== Protein composition of urine from healthy adults (human) (rows 1–215 of 1509) ==

Random midstream urine was collected from healthy adults who served as controls in a study of chronic kidney disease. The urine was cleared of cells and debris by centrifugation, concentrated on 3 kDa cut-off filters and acetone-precipitated. Equal protein amounts were then digested and quantified by label-free LC-MS/MS.

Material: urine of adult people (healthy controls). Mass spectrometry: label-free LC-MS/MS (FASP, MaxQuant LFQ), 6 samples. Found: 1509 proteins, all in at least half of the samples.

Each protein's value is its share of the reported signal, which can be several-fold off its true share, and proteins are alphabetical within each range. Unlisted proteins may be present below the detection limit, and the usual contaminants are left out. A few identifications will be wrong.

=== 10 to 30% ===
ALB (Albumin).

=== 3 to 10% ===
AMBP (Protein AMBP); APOD (Apolipoprotein D).

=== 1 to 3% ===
AMY2A (Pancreatic alpha-amylase); AZGP1 (Zinc-alpha-2-glycoprotein); B2M (Beta-2-microglobulin); CD59 (CD59 glycoprotein); HSPG2 (Basement membrane-specific heparan sulfate proteoglycan core protein); IGHG1 (Immunoglobulin heavy constant gamma 1); IGKV3-11; KNG1 (Kininogen-1); PIGR (Polymeric immunoglobulin receptor).
PTGDS (Prostaglandin-H2 D-isomerase); RNASE1 (pancreatic ribonuclease); SERPINA1 (Alpha-1-antitrypsin); SPP1 (Osteopontin); TF (Serotransferrin); UMOD (Uromodulin).

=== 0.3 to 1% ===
A1BG (Alpha-1B-glycoprotein); ACP3 (Prostatic acid phosphatase); AHSG (Alpha-2-HS-glycoprotein); ANPEP (Aminopeptidase N); AXL (Tyrosine-protein kinase receptor UFO); CD14 (Monocyte differentiation antigen CD14); CD248 (Endosialin); CDH1 (Cadherin-1); CDH13 (Cadherin-13); CLU (Clusterin); COL6A1 (Collagen alpha-1(VI) chain); CUBN (Cubilin); EGF (Pro-epidermal growth factor); GAA (Lysosomal alpha-glucosidase); GM2A (Ganglioside GM2 activator); HPX (Hemopexin); IGHA1 (Immunoglobulin heavy constant alpha 1); IGHG2 (Immunoglobulin heavy constant gamma 2); IGKV3-20 (Immunoglobulin kappa variable 3-20); IGLL5; ITIH4 (Inter-alpha-trypsin inhibitor heavy chain H4); KLK1 (Kallikrein-1); LAIR1 (Leukocyte-associated immunoglobulin-like receptor 1); LGALS3BP (Galectin-3-binding protein); LMAN2 (Vesicular integral-membrane protein VIP36); LRG1 (Leucine-rich alpha-2-glycoprotein); LRP2 (Low-density lipoprotein receptor-related protein 2); MASP2 (Mannan-binding lectin serine protease 2); ORM1 (Alpha-1-acid glycoprotein 1); ORM2 (Alpha-1-acid glycoprotein 2).
PGLYRP1 (Peptidoglycan recognition protein 1); PIK3IP1 (Phosphoinositide-3-kinase-interacting protein 1); QPCT (Glutaminyl-peptide cyclotransferase); RNASE2 (Non-secretory ribonuclease); S100A8 (Protein S100-A8); S100A9 (Protein S100-A9); SECTM1 (Secreted and transmembrane protein 1); SERPINA3 (Alpha-1-antichymotrypsin); SERPING1 (Plasma protease C1 inhibitor); VASN (Vasorin); YIPF3 (Protein YIPF3).

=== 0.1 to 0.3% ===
ACTB (Actin, cytoplasmic 1); AMY2B (Alpha-amylase 2B); APOA1 (Apolipoprotein A-I); APOH (Beta-2-glycoprotein 1); ATRN (Attractin); BTD (Biotinidase); BTN2A1 (Butyrophilin subfamily 2 member A1); C1RL (Complement C1r subcomponent-like protein).
C4A (Complement C4-A); CADM4 (Cell adhesion molecule 4); CD44 (CD44 antigen); CD55 (Complement decay-accelerating factor); CDH2 (Cadherin-2); CLEC3B (Tetranectin); COL15A1 (Collagen alpha-1(XV) chain); COL6A3 (Collagen alpha-3(VI) chain).
CP (Ceruloplasmin); CSF1 (Macrophage colony-stimulating factor 1); CST3 (Cystatin-C); CST6 (Cystatin-M); CTSB (Cathepsin B); CTSD (Cathepsin D); DCHS1 (Protocadherin-16); DNASE1 (Deoxyribonuclease-1).
EFEMP1 (EGF-containing fibulin-like extracellular matrix protein 1); F2 (Prothrombin); FBN1 (Fibrillin-1); FGA (Fibrinogen alpha chain); FN1 (Fibronectin); GC (Vitamin D-binding protein); GGH (Gamma-glutamyl hydrolase); GNS (N-acetylglucosamine-6-sulfatase).
GOLM1 (Golgi membrane protein 1); GSN (Gelsolin); HBB (Hemoglobin subunit beta); HP (Haptoglobin); IGFBP7 (Insulin-like growth factor-binding protein 7); IGHM (Immunoglobulin heavy constant mu); IGKV2D-29 (Immunoglobulin kappa variable 2D-29); IGLC3/IGLC2 (Immunoglobulin lambda constant 3).
IGLV3-21 (Immunoglobulin lambda variable 3-21); IL18BP (Interleukin-18-binding protein); JCHAIN (Immunoglobulin J chain); LAMP2 (Lysosome-associated membrane glycoprotein 2); LTBP2 (Latent-transforming growth factor beta-binding protein 2); MGAM (Maltase-glucoamylase); MUC1 (Mucin-1); NAGLU (Alpha-N-acetylglucosaminidase).
NECTIN2 (Nectin-2); NID1 (Nidogen-1); NUTF2 (Nuclear transport factor 2); PEBP1 (Phosphatidylethanolamine-binding protein 1); PGA3/PGA5/PGA4 (Pepsin A-3); PGLYRP2 (N-acetylmuramoyl-L-alanine amidase); PLG (Plasminogen); PROCR (Endothelial protein C receptor).
PSAP (Prosaposin); RBP4 (Retinol-binding protein 4); REG1A (Lithostathine-1-alpha); ROBO4 (Roundabout homolog 4); SCGB1A1 (Uteroglobin); SERPINA5 (Plasma serine protease inhibitor); SERPINA6 (Corticosteroid-binding globulin); SERPINA7 (Thyroxine-binding globulin).
SH3BGRL3 (SH3 domain-binding glutamic acid-rich-like protein 3); SPARCL1 (SPARC-like protein 1); SULF2 (Extracellular sulfatase Sulf-2); TFF3 (Trefoil factor 3); TNXB (Tenascin-X); TTR (Transthyretin); VMO1 (Vitelline membrane outer layer protein 1 homolog); VTN (Vitronectin).
WFDC2 (WAP four-disulfide core domain protein 2).

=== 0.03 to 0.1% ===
ACP2 (Lysosomal acid phosphatase); AGT (Angiotensinogen); AMY1A (Alpha-amylase 1); ANGPTL2 (Angiopoietin-related protein 2); ANXA1 (Annexin A1); APOE (Apolipoprotein E); ARSA (Arylsulfatase A); ASAH1 (Acid ceramidase); BCAN (Brevican core protein); CADM1 (Cell adhesion molecule 1); CD27 (CD27 antigen).
CDH11 (Cadherin-11); CEL (Bile salt-activated lipase); CETP (Cholesteryl ester transfer protein); CFB (Complement factor B); CFI (Complement factor I); CNTFR (Ciliary neurotrophic factor receptor subunit alpha); COL12A1 (Collagen alpha-1(XII) chain); CPE (Carboxypeptidase E); CPM (Carboxypeptidase M); CPN2 (Carboxypeptidase N subunit 2); CRNN (Cornulin).
CSPG4 (Chondroitin sulfate proteoglycan 4); CTBS (Di-N-acetylchitobiase); CTSC (Dipeptidyl peptidase 1); DLK1 (Protein delta homolog 1); DPP4 (Dipeptidyl peptidase 4); DSC2 (Desmocollin-2); ENPEP (Glutamyl aminopeptidase); FAM3C (Protein FAM3C); FBLN5 (Fibulin-5); FCGBP (IgGFc-binding protein); FCGR3A (Low affinity immunoglobulin gamma Fc region receptor III-A).
FCGR3B (Low affinity immunoglobulin gamma Fc region receptor III-B); FLNA (Filamin-A); FOLR1 (Folate receptor alpha); GGT1/GGT3P/GGT2P (Glutathione hydrolase 1 proenzyme); GLB1 (Beta-galactosidase); GP6 (Platelet glycoprotein VI); GSTA2 (Glutathione S-transferase A2); GUSB (Beta-glucuronidase); HAVCR2 (Hepatitis A virus cellular receptor 2); HMCN1 (Hemicentin-1); ICAM2 (Intercellular adhesion molecule 2).
ICOSLG (ICOS ligand); IGHG4 (Immunoglobulin heavy constant gamma 4); IGHV3-72 (Immunoglobulin heavy variable 3-72); IGKC (Immunoglobulin kappa constant); IGKV4-1 (Immunoglobulin kappa variable 4-1); IGSF8 (Immunoglobulin superfamily member 8); IST1 (IST1 homolog); LCN2 (Neutrophil gelatinase-associated lipocalin); LDHB (L-lactate dehydrogenase B chain); LUM (Lumican); LYVE1 (Lymphatic vessel endothelial hyaluronic acid receptor 1).
MELTF (Melanotransferrin); MXRA8 (Matrix remodeling-associated protein 8); NECTIN1 (Nectin-1); NECTIN4 (Nectin-4); NEGR1 (Neuronal growth regulator 1); NPC2 (NPC intracellular cholesterol transporter 2); OSCAR (Osteoclast associated Ig-like receptor); PI16 (Peptidase inhibitor 16); PRCP (Lysosomal Pro-X carboxypeptidase); PRNP (Major prion protein); PROZ (Vitamin K-dependent protein Z).
PRSS8 (Prostasin); PVR (Poliovirus receptor); QSOX1 (Sulfhydryl oxidase 1); SDCBP (Syntenin-1); SERPINC1 (Antithrombin-III); SERPINF2 (Alpha-2-antiplasmin); SHISA5 (Protein shisa-5); SIRPA (Tyrosine-protein phosphatase non-receptor type substrate 1); SLURP1 (Secreted Ly-6/uPAR-related protein 1); SOD1 (Superoxide dismutase [Cu-Zn]); SOD3 (Extracellular superoxide dismutase [Cu-Zn]).
SUSD2 (Sushi domain-containing protein 2); TFF2 (Trefoil factor 2); UBC (Ubiquitin-60S ribosomal protein L40); VCAM1 (Vascular cell adhesion protein 1); VGF (Neurosecretory protein VGF); WNK1 (Serine/threonine-protein kinase WNK1).

Albumin, the alpha-1-microglobulin/bikunin precursor (AMBP), apolipoprotein D and kininogen-1 lead the list, followed by uromodulin, the glycoprotein made by the thick ascending limb that is the main urinary protein of renal origin. Proteins shed from the proximal tubule brush border, such as megalin (LRP2) and cubilin, also appear. So do immunoglobulins, which are plasma-derived, and pancreatic amylase. The percentages are each protein's share of the total signal, not absolute amounts.